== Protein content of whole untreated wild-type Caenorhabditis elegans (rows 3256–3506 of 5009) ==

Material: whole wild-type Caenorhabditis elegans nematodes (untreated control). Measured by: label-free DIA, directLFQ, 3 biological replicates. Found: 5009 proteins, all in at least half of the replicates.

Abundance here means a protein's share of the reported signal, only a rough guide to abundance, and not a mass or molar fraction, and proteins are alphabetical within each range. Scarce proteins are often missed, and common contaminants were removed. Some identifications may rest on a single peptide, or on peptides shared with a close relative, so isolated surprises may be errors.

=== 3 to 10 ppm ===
Alpha-2-macroglobulin RAP C-terminal domain-containing protein (5N226); Probable glycerol-3-phosphate acyltransferase, mitochondrial (acl-6); Acyl-coenzyme A oxidase acox-3 (acox-3); ACid Phosphatase family (acp-5); Adducin-related protein 2 (add-2); Tetratricopeptide repeat protein 28 (ags-3); amdh-1; ADP-ribosylation factor 6 (arf-6); AT-rich interactive domain-containing protein arid-1 (arid-1); Probable histone chaperone asf-1-like protein (asfl-1); Cysteine protease atg-4.1 (atg-4.1); Fungal lipase-type domain-containing protein (B0035.13); Uncharacterized protein B0252.5 (B0252.5); Fe2OG dioxygenase domain-containing protein (B0564.2); Tubulin beta chain (ben-1).
MYND-type domain-containing protein (bra-2); BRCA1-associated protein homolog 2 (brap-2); BUD13 homolog (bud-13); Protein BUD31 homolog (bud-31); tRNA (guanine(46)-N(7))-methyltransferase (C04F5.8); Major facilitator superfamily (MFS) profile domain-containing protein (C06H5.6); CRAL-TRIO domain-containing protein (C11H1.9); Glycosyltransferase family 92 protein (C13A2.6); Probable U3 small nucleolar RNA-associated protein 11 (C16C10.2); rRNA-processing protein UTP23 homolog (C34E10.10); Thioredoxin-related transmembrane protein 2 homolog (C35D10.10); SAP domain-containing protein (C39E9.12); Protein FAM50 homolog (C47E8.4); Mitochondrial import inner membrane translocase subunit tim-22 (C47G2.3); Leucine-rich repeat-containing protein 34 (C48D1.1).
Putative carbonic anhydrase 3 (cah-3); Cilia- and flagella-associated protein 157 (cank-26); Cyclin-dependent kinase 11.1 (cdk-11.1); Uncharacterized protein (CELE_E03H12.7); Cuticle protein (CELE_E04F6.8); Decapping nuclease (CELE_F07H5.10); alpha-1,2-Mannosidase (CELE_F10C2.5); rRNA-processing protein FYV7 (CELE_F10E9.11); Bromo domain-containing protein (CELE_F13C5.2); Peptidase_M13 domain-containing protein (CELE_F19C6.4); CRAL-TRIO domain-containing protein (CELE_F20G2.3); Ribonuclease H2 subunit B wHTH domain-containing protein (CELE_F21D5.6); Transmembrane protein 70 homolog, mitochondrial (CELE_F32D8.5); CUB-like domain-containing protein (CELE_F35E12.6); Lipoprotein (CELE_F36H12.5).
Histone H3-K79 methyltransferase (CELE_F39G3.3); N-terminal methionine N(alpha)-acetyltransferase NatE (CELE_F40F4.7); 26S proteasome non-ATPase regulatory subunit 10 (CELE_F40G9.17); 18S rRNA aminocarboxypropyltransferase (CELE_F52C12.2); DUF19 domain-containing protein (CELE_F54F7.3); CRAL-TRIO domain-containing protein (CELE_F55D12.2); Activator of basal transcription 1 (CELE_F57B10.8); Restriction endonuclease (CELE_F58F9.3); VWFA domain-containing protein (CELE_H13N06.2); Ribonuclease P protein subunit p30 (CELE_H35B03.2); Protein FAM76A (CELE_K04F10.7); CUB-like domain-containing protein (CELE_K08D8.6); Arginine-hydroxylase NDUFAF5, mitochondrial (CELE_K09E4.3); Uncharacterized protein (CELE_R04D3.3); SLC (SoLute Carrier) homolog (CELE_R07B7.10).
Lysosomal cobalamin transporter (CELE_R12C12.9); ANK_REP_REGION domain-containing protein (CELE_R31.2); Phenazine biosynthesis-like domain-containing protein (CELE_T04A11.1); Store-operated calcium entry-associated regulatory factor (CELE_T06D8.9); Endo/exonuclease/phosphatase domain-containing protein (CELE_T08B6.4); Fibrinogen C-terminal domain-containing protein (CELE_T15B7.1); Uncharacterized protein (CELE_T21B10.4); Major sperm protein (CELE_T23F11.2); WH2 domain-containing protein (CELE_T24B8.4); EGF-like domain-containing protein (CELE_T28F3.8); Laminin EGF-like domain-containing protein (CELE_VC5.2); DUF4105 domain-containing protein (CELE_W10G11.19); BolA-like protein 3 (CELE_Y105E8A.11); Transmembrane protein (CELE_Y37H2A.14); BPTI/Kunitz inhibitor domain-containing protein (CELE_Y49G5A.1).
Protein kinase domain-containing protein (CELE_Y53F4B.1); C3H1-type domain-containing protein (CELE_Y53G8AR.9); DUF1279 domain-containing protein (CELE_Y56A3A.22); Copper transport protein (CELE_Y58A7A.1); MITD1 C-terminal phospholipase D-like domain-containing protein (CELE_Y66D12A.10); ATP synthase subunit e, mitochondrial (CELE_Y70G10A.4); Selenoprotein F (CELE_Y76B12C.3); Acyl-coenzyme A thioesterase 8 (CELE_Y87G2A.2); Histone H1 (CELE_ZK484.3); Guanosine-3',5'-bis(diphosphate) 3'-pyrophosphohydrolase MESH1 (CELE_ZK909.3); Thioredoxin domain-containing protein (CELE_ZK973.11); Chromodomain and Helicase Domain protein (chd-7); Serine/threonine-protein kinase chk-1 (chk-1); C-type LECtin (clec-56); C-type lectin domain-containing protein 87 (clec-87).
C-type lectin domain-containing protein 91 (clec-91); Conserved oligomeric Golgi complex subunit 5 (cogc-5); Nematode cuticle collagen N-terminal domain-containing protein (col-122); Nematode cuticle collagen N-terminal domain-containing protein (col-20); Nematode cuticle collagen N-terminal domain-containing protein (col-60); Chondroitin proteoglycan 1 (cpg-1); Amidohydrolase-related domain-containing protein (cpin-1); 17S U2 SnRNP complex component HTATSF1 (cus-2); Peptidyl-prolyl cis-trans isomerase 11 (cyn-11); CYtochrome P450 family (cyp-14a5); CYtochrome P450 family (cyp-33c8); Cysteine synthase (cysl-4); DAF-15 (daf-15); Dynactin subunit 4 (dnc-4); CUB-like domain-containing protein (dod-17).
Deoxyhypusine hydroxylase (dohh-1); Dietary restriction down regulated (drd-5); Dicer-related helicase (drh-1); Protein tyrosine phosphatase-like protein egg-3 (egg-3); Inactive protein-tyrosine phosphatase egg-5 (egg-5); E3 ubiquitin-protein ligase etc-1 (etc-1); T20D4.11-like domain-containing protein (exh-1); Exocyst component Exo84 C-terminal domain-containing protein (exoc-8); Uncharacterized protein F37A4.2 (F37A4.2); Fatty acid 2-hydroxylase (fath-1); DUF38 domain-containing protein (fbxa-101); Flavin-containing monooxygenase (fmo-4); START domain-containing protein (gei-1); Glutaredoxin domain-containing protein (glrx-22); Probable N-acetylgalactosaminyltransferase 9 (gly-9).
Trehalose-phosphatase (gob-1); Golgin-84 (golg-5); Guanine nucleotide-binding protein alpha-4 subunit (gpa-4); G patch domain-containing protein 1 homolog (gpch-1); Glycine-rich cell wall structural protein 1.8-like (grsp-2); Glutathione transferase omega-1 (gsto-1); Protein HIRA (hira-1); Beta-catenin-like protein hmp-2 (hmp-2); VWFA domain-containing protein (hrg-11.4); Unconventional myosin-Ie (hum-1); Eukaryotic translation initiation factor 4E-4 (ife-4); Immunoglobulin domain and leucine-rich repeat-containing protein 2 (iglr-2); Peptidase S26 domain-containing protein (immp-1); Receptor L-domain domain-containing protein (irld-42); EGF-like domain-containing protein (kola-3).
Target of rapamycin homolog (let-363); Protein linkin (lnkn-1); Endoplasmic reticulum junction formation protein lunapark-1 (lnp-1); LiPid Depleted (lpd-2); LRRCT domain-containing protein (lron-3); LRRCT domain-containing protein (lron-8); Probable dual specificity protein kinase madd-3 (madd-3); E3 ubiquitin-protein transferase MAEA (maea-1); Cell division cycle protein 23 homolog (mat-3); CUB-like domain-containing protein (mbug-1); MAD (Yeast Mitosis arrest DeFicient) related (mdf-1); Mediator of RNA polymerase II transcription subunit 4 (mdt-4); MItoGuArdin homolog (miga-1); HTH OST-type domain-containing protein (mip-2); Peroxidase mlt-7 (mlt-7).
MMS19 nucleotide excision repair protein (mms-19); Modifier of protein aggregation 4 (moag-4); 39S ribosomal protein L30, mitochondrial (mrpl-30); Large ribosomal subunit protein mL42 (mrpl-42); Large ribosomal subunit protein mL54 (mrpl-54); Small ribosomal subunit protein bS16m (mrps-16); MSP domain-containing protein (msd-2); Mitochondrial transcription termination factor family protein (mter-4); RNA helicase (mut-14); Sodium-dependent low-affinity dicarboxylate transporter 1 (nac-1); NADH dehydrogenase [ubiquinone] 1 beta subcomplex subunit 11, mitochondrial (ndub-11); Bis(5'-nucleosyl)-tetraphosphatase [asymmetrical] (ndx-4); Nuclear Hormone Receptor family (nhr-30); CN hydrolase domain-containing protein (nit-1); Neuropeptide-Like Protein (nlp-26).
NOmpA Homolog (Drosophila nompA: no mechanoreceptor potential A) (noah-1); PAN domain protein (noah-2); C3HC-type domain-containing protein (npp-27); Nucleoporin p58/p45 (npp-4); DUF19 domain-containing protein (nspg-11); DUF19 domain-containing protein (nspg-6); Acyl_transf_3 domain-containing protein (oac-11); Oxysterol-binding protein (obr-1); OToPetrin-Like (otpl-4); Ubiquitin thioesterase otubain-like (otub-1); Uncharacterized protein (oxy-5); Poly(A) polymerase (pap-1); Target of EGR1 protein 1 (parn-2); Bromo domain-containing protein (pbrm-1); Putative pterin-4-alpha-carbinolamine dehydratase (pcbd-1).
Probable 3',5'-cyclic phosphodiesterase pde-6 (pde-6); Peptide transporter family 2 (pept-2); Probable prefoldin subunit 1 (pfd-1); GPI inositol-deacylase (pgap-1); ShKT domain-containing protein (phat-7); Putative acid phosphatase 11 (pho-11); Putative acid phosphatase 5 (pho-5); CDP-diacylglycerol--inositol 3-phosphatidyltransferase (pisy-1); Phosphate transporter (pitr-1); PhosphoLipase A2 Group (plag-15); DNA polymerase (pola-1); Prion-like-(Q/N-rich)-domain-bearing protein (pqn-27); Pre-mRNA-splicing factor 38 (prp-38); Protein patched homolog 3 (ptc-3); SSD domain-containing protein (ptr-21).
SSD domain-containing protein (ptr-24); Ras-related protein Rab-3 (rab-3); Ras-related protein rab-39 (rab-39); Probable arginine--tRNA ligase, mitochondrial (rars-2); RAVE complex protein Rav1 C-terminal domain-containing protein (rbc-1); RING-type domain-containing protein (rcs-1); Protein RER1 homolog (rer-1); Rho-GAP domain-containing protein (rga-4); RNA polymerase II-associated protein 3 (rpap-3); Large ribosomal subunit protein P2 (rplp-2.2); DNA-directed RNA polymerase (rpom-1); PWI domain-containing protein (rsr-1); RNA-splicing ligase RtcB homolog (rtcb-1); Piwi-like protein (sago-1); Exocyst complex component 5 (sec-10).
Exocyst complex component 1 (sec-3); Exocyst complex component 4 (sec-8); Sex muscle abnormal protein 5 (sem-5); Tyrosine-protein kinase sid-3 (sid-3); Skp1-related protein (skr-4); Serine/threonine-protein kinase smg-1 (smg-1); PDZ domain-containing protein (smz-1); Small Nuclear RNA (snRNA) Associated protein (sna-2); WD_REPEATS_REGION domain-containing protein (snrp-40.2); Sorbin and SH3 domain-containing protein 1 homolog (sorb-1); MARVEL domain-containing protein (sph-1); DUF19 domain-containing protein (spig-11); Bromo domain-containing protein (swsn-9); Putative syntaxin-4 (syx-4); PHAF1 protein T01G9.2 (T01G9.2).
Tubulin alpha chain (tba-5); Rab-GAP TBC domain-containing protein (tbc-3); THO complex subunit 5 (thoc-5); TRansport of membrane to Cell Surface (trcs-2); Trehalase (tre-2); Trafficking protein particle complex subunit 11 domain-containing protein (trpp-11); Probable glutathione reductase 2 (trxr-2); Transthyretin-like family protein (ttr-27); Tubby protein homolog 1 (tub-1); Ubiquitin-conjugating enzyme E2 13 (ubc-13); Ubiquitin-conjugating enzyme E2 J2 (ubc-15); Ubiquitin-conjugating enzyme E2 J2 (ubc-26); Probable ubiquitin-conjugating enzyme E2 7 (ubc-7); glucuronosyltransferase (ugt-28); UDP-glucuronosyltransferase (ugt-30).
Putative UDP-glucuronosyltransferase ugt-50 (ugt-50); Putative UDP-glucuronosyltransferase ugt-60 (ugt-60); Nucleolar pre-ribosomal-associated protein 1 C-terminal domain-containing protein (urb-1); U6 snRNA-specific terminal uridylyltransferase (usip-1); SCP domain-containing protein (vap-1); Vacuolar protein sorting-associated protein 16 homolog (vps-16); ABC transporter domain-containing protein (wht-7); Putative guanine nucleotide exchange factor MSS4 homolog (Y62E10A.11); Zinc transporter ZIP11 (zipt-11); Signal recognition particle 9 kDa protein (ZK512.4); BED-type domain-containing protein (znf-207).